Title: Mus musculus Beta-2-syntrophin (Sntb2) (entries 1 to 164 of 328)

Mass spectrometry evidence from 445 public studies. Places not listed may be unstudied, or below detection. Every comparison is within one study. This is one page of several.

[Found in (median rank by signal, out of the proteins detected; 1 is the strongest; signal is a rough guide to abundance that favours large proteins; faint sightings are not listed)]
* kidney glomerulus	rank 320 of 8800 (1 study)
* glomeruli	rank 450 of 9700 (1 study)
* mesangial cells	rank 290 of 3500 (1 study)
* hepatoma cells	rank 490 of 8600 (1 study)
* cerebral microvessels	rank 270 of 2300 (1 study)
* aortic root	rank 290 of 2400 (1 study)
* thoracic aorta	rank 530 of 7900 (1 study)
* nucleus pulposus	rank 450 of 4300 (1 study)
* cortical thymic epithelial cells	rank 440 of 2900 (1 study)
* superior mesenteric artery	rank 420 of 2400 (1 study)
* podocytes	rank 640 of 5500 (2 studies, 160 to 1100)
* liver sinusoidal endothelial cells	rank 790 of 6500 (1 study)
* lung	rank 740 of 5400 (20 studies, middle half 560 to 1200)
* aorta	rank 610 of 3600 (5 studies, 420 to 1200)
* glomerular endothelial cells	rank 710 of 4000 (1 study)
* alveolar type 2 cells	rank 740 of 3700 (1 study)
* ovary	rank 1000 of 6900 (2 studies, 890 to 1200)
* cecal submucosal edema	rank 560 of 2100 (1 study)
* MEF cells	rank 960 of 5100 (1 study)
* intestinal smooth muscle	rank 420 of 960 (1 study)
* colon (Mus musculus with Citrobacter rodentium)	rank 950 of 4700 (1 study)
* stomach	rank 1200 of 7700 (3 studies, 870 to 1200)
* liver endothelial cells	rank 910 of 4100 (1 study)
* ML-1 cells	rank 1300 of 7000 (1 study)
* type II pneumocytes	rank 630 of 1600 (1 study)
* pluripotent stem cells	rank 1400 of 7000 (1 study)
* large intestine	rank 1400 of 7300 (1 study)
* lung neutrophils	rank 1000 of 3800 (1 study)
* spleen	rank 1500 of 7500 (9 studies, middle half 1400 to 2300)
* glomerulus	rank 1100 of 4200 (5 studies, 220 to 2000)
* bEnd.3 cells	rank 1300 of 5300 (2 studies, 950 to 1600)
* brain endothelial cells	rank 1100 of 3700 (6 studies, 490 to 2100)
* gonadal adipose tissue	rank 1500 of 6400 (1 study)
* aortic arch	rank 800 of 1900 (2 studies, 510 to 1100)
* fibroblasts	rank 1500 of 6400 (2 studies, 980 to 1900)
* subcutaneous adipose tissue	rank 1500 of 6200 (2 studies, 1200 to 1700)
* kidney	rank 1400 of 5200 (23 studies, middle half 1200 to 1600)
* LLC cells	rank 1400 of 5500 (1 study)
* tendon	rank 1000 of 3000 (2 studies, 1000 to 1100)
* skin fibroblasts	rank 1400 of 5400 (1 study)
* thymus	rank 1700 of 7900 (2 studies, 1500 to 2000)
* lung fibroblasts	rank 1600 of 7100 (1 study)
* right atrium	rank 1500 of 5500 (2 studies, 1200 to 1700)
* C2C12 myotubes	rank 1500 of 5400 (2 studies, 1200 to 1700)
* intestinal crypts	rank 1200 of 3800 (2 studies, 1100 to 1400)
* dorsal root ganglion	rank 1800 of 7900 (3 studies, 1500 to 2100)
* visceral adipose tissue	rank 1600 of 6300 (2 studies, 1500 to 1800)
* sublingual gland	rank 1300 of 3900 (1 study)
* adipose tissue	rank 1700 of 6500 (1 study)
* lymph node fibroblastic reticular cells	rank 1100 of 2800 (1 study)
* pancreas	rank 1800 of 7400 (2 studies, 1700 to 1900)
* GT1-7 cells	rank 1300 of 3700 (1 study)
* left atrium	rank 1600 of 5300 (2 studies, 1300 to 1800)
* ileum	rank 1700 of 6100 (1 study)
* subcutaneous white adipose tissue	rank 1700 of 6100 (3 studies, 1600 to 1800)
* mIMCD-3 cells	rank 1600 of 5100 (2 studies, 1200 to 2000)
* paw skin	rank 1900 of 6900 (2 studies, 1600 to 2100)
* diaphragm	rank 1800 of 6100 (1 study)
* distal colon	rank 1700 of 6000 (1 study)
* submandibular gland	rank 1400 of 3900 (1 study)
* proximal colon	rank 1800 of 5900 (1 study)
* Y1 cells	rank 1300 of 3400 (1 study)
* cortical astrocytes	rank 1900 of 6500 (1 study)
* C2C12 cells	rank 1800 of 6100 (2 studies, 1500 to 2100)
* cecum	rank 1500 of 4200 (1 study)
* cardiac endothelial cells	rank 1100 of 2100 (1 study)
* sciatic nerve	rank 1900 of 6400 (5 studies, 1500 to 2300)
* back skin dermis	rank 1000 of 1900 (1 study)
* ear dermis	rank 1100 of 2000 (1 study)
* NIH-3T3 cells	rank 1700 of 4600 (6 studies, 1200 to 2500)
* B16 cells	rank 1900 of 5600 (1 study)
* splenic red pulp macrophages	rank 2000 of 6400 (1 study)
* reprogrammed hepatocytes	rank 1600 of 3800 (1 study)
* EpH4 cells	rank 1100 of 1800 (1 study)
* muscle stem cells	rank 2000 of 5900 (2 studies, 190 to 3800)
* granulosa cells	rank 1500 of 3200 (1 study)
* mammary xenograft tumor (Homo sapiens with Mus musculus)	rank 2400 of 8100 (1 study)
* muscle-tendon junction	rank 1500 of 3400 (1 study)
* epididymal white adipose tissue	rank 1900 of 5500 (4 studies, 1600 to 2500)
* heart left ventricle	rank 1700 of 4200 (3 studies, 1200 to 2600)
* spinal cord macrophages	rank 2400 of 8400 (1 study)
* N9 microglia	rank 2100 of 6300 (1 study)
* peritoneal macrophages	rank 2200 of 6800 (1 study)
* colon	rank 1600 of 3400 (11 studies, middle half 1300 to 1800)
* skin	rank 1400 of 2600 (4 studies, 1300 to 1600)
* forebrain	rank 2400 of 7600 (1 study)
* gonadal white adipocytes	rank 2400 of 7600 (1 study)
* B16-F10 cells	rank 2400 of 7400 (1 study)
* LM3 cells	rank 2100 of 5800 (1 study)
* embryonic stem cells	rank 2000 of 5000 (23 studies, middle half 1800 to 2400)
* tenocytes	rank 2200 of 6200 (1 study)
* heart	rank 1900 of 4700 (16 studies, middle half 1600 to 2400)
* circle of Willis	rank 1800 of 4000 (1 study)
* cardiomyocytes	rank 2100 of 5800 (2 studies, 1800 to 2400)
* kidney tubules	rank 2200 of 6100 (2 studies, 2000 to 2300)
* intestine	rank 2500 of 7600 (3 studies, 2400 to 2600)
* gastrocnemius muscle	rank 1800 of 4100 (3 studies, 1300 to 2100)
* muscle	rank 1700 of 3500 (1 study)
* embryonic fibroblasts	rank 2200 of 5500 (21 studies, middle half 1700 to 2500)
* lung tumor	rank 2100 of 5000 (2 studies, 1400 to 2800)
* RAW264.7 cells	rank 2000 of 4500 (2 studies, 1500 to 2500)
* NSC-34 cells	rank 2300 of 6300 (1 study)
* 3T3-L1 adipocytes	rank 1600 of 3000 (1 study)
* quadriceps muscle	rank 1900 of 4200 (2 studies, 1500 to 2400)
* left ventricle	rank 2100 of 4900 (4 studies, 1900 to 2600)
* testis	rank 2600 of 7200 (5 studies, 860 to 2900)
* spermatocytes	rank 2500 of 7000 (1 study)
* E0771 cells	rank 2400 of 6000 (1 study)
* right ventricle	rank 2200 of 4900 (3 studies, 1800 to 2500)
* retina	rank 2400 of 6100 (5 studies, 2200 to 4100)
* calvarial osteoblasts	rank 2200 of 4800 (1 study)
* pancreatic islets	rank 2700 of 7200 (4 studies, 2000 to 2900)
* hepatocytes	rank 2700 of 7100 (2 studies, 2300 to 3100)
* pericytes	rank 2300 of 5000 (1 study)
* brown adipose tissue	rank 2200 of 4700 (7 studies, 1600 to 2600)
* kidney medullary cells	rank 2100 of 4200 (1 study)
* small intestine	rank 2500 of 6000 (2 studies, 1900 to 3100)
* neural retina	rank 2600 of 6200 (2 studies, 2400 to 2700)
* J774A.1 cells	rank 2500 of 5900 (1 study)
* peritoneal mast cells	rank 2300 of 4700 (1 study)
* jejunum	rank 2400 of 5400 (3 studies, 1900 to 2600)
* soleus muscle	rank 2300 of 4900 (4 studies, 1800 to 2500)
* cardiac outflow tract	rank 2700 of 6200 (1 study)
* iKras PDAC cells	rank 2400 of 5100 (1 study)
* forepaw	rank 2000 of 3500 (1 study)
* MutuDC cells	rank 2700 of 6400 (1 study)
* cortex	rank 2800 of 6700 (1 study)
* CD4+ T cells	rank 3000 of 7500 (2 studies, 2600 to 3400)
* skeletal muscle	rank 2100 of 3500 (8 studies, middle half 1700 to 2100)
* T-cell blasts	rank 2300 of 4100 (1 study)
* bone marrow	rank 3100 of 7600 (2 studies, 2500 to 3800)
* bone marrow-derived macrophages	rank 2800 of 6200 (7 studies, 1800 to 4200)
* KP-1 cells	rank 2200 of 3600 (1 study)
* BMA3.1A7 cells	rank 2700 of 5500 (1 study)
* bone marrow neutrophils	rank 2400 of 4100 (2 studies, 1800 to 2900)
* Hepa 1-6 cells	rank 2900 of 6100 (2 studies, 2700 to 3000)
* liver	rank 2800 of 5700 (45 studies, middle half 2400 to 3400)
* gastric epithelial cells	rank 2400 of 4400 (1 study)
* cultured microglia	rank 3100 of 7000 (1 study)
* KPK cells	rank 2300 of 3700 (1 study)
* immortalized bone marrow-derived macrophages	rank 2600 of 4600 (2 studies, 2000 to 3300)
* BV-2 cells	rank 3300 of 7100 (2 studies, 3200 to 3400)
* MH22a cells	rank 3100 of 6300 (1 study)
* brain	rank 3200 of 6600 (21 studies, middle half 2700 to 3800)
* macrophages	rank 3000 of 5500 (2 studies, 2400 to 3600)
* primary myoblasts	rank 3100 of 6000 (1 study)
* Neuro-2a cells	rank 3500 of 7200 (2 studies, 2900 to 4100)
* spermatogonia	rank 3500 of 7300 (1 study)
* cerebellum	rank 3400 of 6600 (3 studies, 3200 to 3700)
* neuroblastoma tumor	rank 3800 of 8200 (2 studies, 3700 to 3900)
* CLU177 cells	rank 2700 of 4100 (1 study)
* cancer-associated fibroblasts	rank 3100 of 5500 (1 study)
* midbrain	rank 3000 of 5100 (1 study)
* sperm	rank 2800 of 4200 (1 study)
* pancreatic cancer cells	rank 3600 of 7100 (1 study)
* peritoneal exudate cells	rank 3000 of 4700 (1 study)
* blood myeloid cells	rank 3400 of 6000 (1 study)
* pancreatic cancer organoids	rank 3100 of 5100 (1 study)
* hippocampus	rank 3500 of 6300 (16 studies, middle half 3000 to 3800)
* thalamus	rank 4100 of 8800 (1 study)
* microglia	rank 3800 of 7400 (3 studies, 1500 to 3900)
* striatum	rank 3800 of 7200 (4 studies, 2900 to 4200)
* CD8+ T cells	rank 3700 of 6700 (5 studies, 2800 to 4600)
* colon epithelial cells	rank 3600 of 6200 (2 studies, 2800 to 4400)